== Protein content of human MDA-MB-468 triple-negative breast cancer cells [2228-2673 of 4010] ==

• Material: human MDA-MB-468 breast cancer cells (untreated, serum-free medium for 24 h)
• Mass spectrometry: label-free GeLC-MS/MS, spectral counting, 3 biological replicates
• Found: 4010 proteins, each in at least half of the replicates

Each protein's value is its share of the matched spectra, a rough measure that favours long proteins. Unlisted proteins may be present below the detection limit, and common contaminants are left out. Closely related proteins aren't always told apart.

Gene name	Abundance (ppm)
WDR33	79
ADD1/ADD2	79
TIMM23/TIMM23B	79
SEH1L	79
VMA21	79
PLEKHA6	79
TOMM20	79
EML3	79
RER1	79
IRF2BPL	79
ACOT13	79
METTL1	79
NELFE	79
LIN7C	79
PNKP	79
RPS23	79
BRAT1	79
RFC4	79
AGO2	79
GRK2/GRK3	79
AP1S1	79
ARL6IP4	79
SEC23A	79
TMSB4X	79
TRIR	79
ARF5	79
PI4KA/PI4KAP1	79
DAG1	79
ARHGEF16	79
TUBGCP2	78
ABRACL	78
TIMMDC1	78
MRPL16	78
COMMD9	78
PRRC1	78
NECAP2	78
CZIB	78
USP8	78
SAP18	78
TICAM2/TMED7	78
PRKAG1	78
COPS7B	78
MRPL41	78
DHRS3	78
GLUL	78
PABPN1/BCL2L2/PABPN1L	78
TBL2	78
RAB8A	78
GMPPA	78
CAMK2D	78
UTRN	78
GATAD2B	78
KRR1	78
IMPDH1	78
STX8	78
THUMPD1	78
IL18	78
GALNT3	78
GPKOW	78
SYNGR2	78
PSMG3	78
NDUFA5	78
MRPL50	78
MTHFD2	78
MRPL22	78
LNPEP	78
AGO1/AGO4	78
TRIO	78
DCTN3	78
NCOA5	78
DAZAP1	78
NUDT16	78
PPP2R5E/PPP2R5B	78
PURA	78
FAM114A1	78
CRNKL1	78
RPA3	78
NIF3L1	78
WASL	78
GGH	77
SDF4	77
TRA2A	77
HMBS	77
CSK/MATK	77
USP39	77
TRIP4	77
VPS25	77
CDK2/CDK15/CDK14	75
RNASEH2A	75
DIP2B	75
MAGT1	74
LANCL1	74
LIMCH1	74
SLC35B2	74
ZFYVE16	74
SIRT5	74
FBXL12	74
NUDT4	74
EPHB3	74
TMUB1	74
FAM3C	74
QTRT1	74
RARRES1	74
ARHGEF12	74
MORC3	74
NDUFA2	73
ABHD16A	73
EBP	73
TRMT1L	73
NDUFB5	73
BSG	73
PLSCR1	73
HLA-C	73
COX6A1	73
TFIP11	73
SRPK2	73
PALM2AKAP2	73
DSC2	73
POLR1C	73
FOXK1	73
DNAJA3	73
VCPIP1	73
RPS19BP1	73
UBE2D3/UBE2D2	73
EMC7	73
GABARAPL2	73
CPSF2	73
NUBP2	73
UBAC2	73
ATP5F1D	73
TMEM205	73
MRPL24	73
ALDH1B1	73
MMAB	73
SLC35A4	73
RRP9	73
UBE2H	73
IMPA1	73
DHPS	73
WDR74	73
GGPS1	73
CAP2	73
BCAR1	73
TUBA4A	73
CARS2	73
POGZ	73
TRIM4	73
LYPLA1	73
STMN2	73
MECP2	73
NUP54	73
EMC2	73
PPP1R8	73
TUBB2A	73
SF3B4	73
AKAP9	73
RMDN1	73
POFUT1	73
GMFB	73
AP3S1	73
YTHDF3	73
RBM27	73
POLR2E	73
PTPA	73
PQBP1	73
MAPK14	73
PDE12	73
UGDH	73
PRKCI	73
VPS51	73
FAHD2A/FAHD2B	73
ZNF593	73
PRPF31	73
SLC25A4	73
RAB4A	72
SGPL1	72
UBE2S	72
MRPL12	72
PTRHD1	72
QSER1	72
RPE/RPEL1	72
WDR77	72
SDF2L1	72
ANKRD17	72
VPS11	72
ABHD11	72
RBM19	72
NOL11	72
TRIM16/TRIM16L	72
NT5C3A	72
DPF2	72
IFT25	72
THBS1	72
NCEH1	72
STXBP2	72
DDX52	72
TOE1	72
MRPS35	72
SORD	72
TRNT1	72
TCEA1/TCEA2	72
MRPL23	72
BOP1	72
HPCAL1/HPCA	72
SNAPIN	72
LAMTOR3	72
OVCA2	72
UBAP2	72
SH3GLB2	72
AASDHPPT	71
INTS3	71
MRPL1	69
NIT1	69
SCAF4	68
PTPN12	68
H1-0	68
ARL8A	68
NBAS	68
PITPNA	68
SCYL2	68
NOC3L	68
DAD1	68
TPX2	68
URB1	68
EMC4	68
SOAT1	68
SAR1B	68
SYNE1	68
CNOT3	68
MIA2	68
GTF2B	68
POLR1E	68
SELENOI	68
NCAPD3	68
NVL	68
GLTP	68
EXOSC3	68
MRPS10	68
PAXBP1	68
TEX30	68
TCAF1	68
PSMD9	68
SRP19	68
MPC2	68
HNMT	68
MYO5B	68
PKN1	68
NUCB1	68
RFX1/RFX2/RFX3	68
NADK2	68
FAM136A	68
EXOC8	68
CEP170/CEP170P1	68
S100A4	67
RPL36AL/RPL36A	67
TMED5	67
AUH	67
AMFR	67
WDR12	67
PRPF38A	67
RBM22	67
ZDHHC5	67
KDM2A	67
NUDT3	67
PYCARD	67
TMEM192	67
TMA16	67
ENY2	67
HSD17B8	67
PDCD4	67
PFDN6	67
TXLNG	67
CCS	67
POLR2G	67
CHAMP1	67
KLC2	67
PPP1R12C	67
ARHGAP5	67
UQCRB	67
NUDCD3	67
RAB5A	67
RFC2	67
PPP2R1B	67
SARS2	67
PHF6	67
PPOX	67
HECW2	67
RPS29	67
RAB5B	67
ARAP1	67
MT-ATP8	67
TRPT1	67
GLB1	67
ARPC5L	67
IAH1	67
TMED4	67
TRAPPC4	67
C11orf54	67
CSTF1	67
NEMF	67
NDUFV3	67
HMCES	67
NT5C	67
GSK3A	67
RRAGC/RRAGD	67
C2orf49	67
SRBD1	67
ATXN2	67
SMARCB1	67
CHAC2	67
ATP5MK	67
SCRN1	67
EXOSC4	67
MRPL4	67
MRPS26	67
SF3A2	67
PPIG	67
RAP2B	67
PCID2	67
LYAR	67
AARSD1	67
HDAC1	67
RNGTT	67
PRKACB	67
APOBEC3B/APOBEC3D/APOBEC3A	67
ATAD1	67
NEDD8	67
COG3	67
ASAH1	67
LSM14B	66
FASTKD2	66
GOLGA4	66
RBM42	66
VPS16	66
FMR1	66
CAB39	66
RACGAP1	66
RRAS	66
AFF4	63
PSME3IP1	63
WASHC2A	63
C8orf33	63
ARID2	63
DOCK7	63
CYB5R1	63
ELMO3	63
SBF1	62
DAXX	62
CNOT7	62
NFKB1	62
SH3BGRL3	62
HS2ST1	62
EMG1	62
NDUFAF3	62
CPNE8/CPNE5/CPNE9/…	62
MRPS16	62
STOM	62
STX10	62
EIF4E2	62
NFU1	62
TOM1	62
POLDIP2	62
ATP6V0A1	62
EHBP1L1	62
EHBP1	62
AHNAK2	62
NCBP3	62
MDK	62
TMEM63A	62
SPCS3	62
UTP6	62
USP34	62
GEMIN4	62
HIKESHI	62
AK3	62
GTF2F2	62
ENSA	62
STK10	62
ATP2B4	62
RTF2	62
NOL7	62
DDX41	62
RCOR1	62
ABHD12	62
NUP37	62
FTSJ1	62
PPM1A	62
SCO1	62
BOD1L1	62
MTA1	62
ACOX3	62
ACOT9	62
MRPS28	62
LRRC8E	62
MBD2	62
HDDC2	62
BCAM	62
SRA1	62
PGP	62
GINS4	62
CWC22	62
SCD	62
WRNIP1	62
MRPL58	62
BRI3BP	62
PPFIBP1	61
KIFBP	61
ATP6V1D	61
CTBP2	61
SH3GLB1	61
NOP9	61
HECTD1	61
VIRMA	61
PIK3R4	61
CREG1	61
MLYCD	61
TPP1	61
MAK16	61
RIOK1	61
MAN2B1	61
TBC1D4	61
KIF14	61
RAB31	61
PGM2L1	61
AAAS	61
TRIM47	61
AGFG1	61
KEAP1	61
SRSF5	61
FAH	61
SMARCD2/SMARCD3	61
UBE2L6	61
MAVS	61
HPF1	61
DARS2	61
NACC1/NACC2	61
CD14	61
RETSAT	61
NUP43	61
RFC3	61
HSPA14	61
TTC4	61
RAB23	61
STRN4	61
POLR1B	61
ZFPL1	61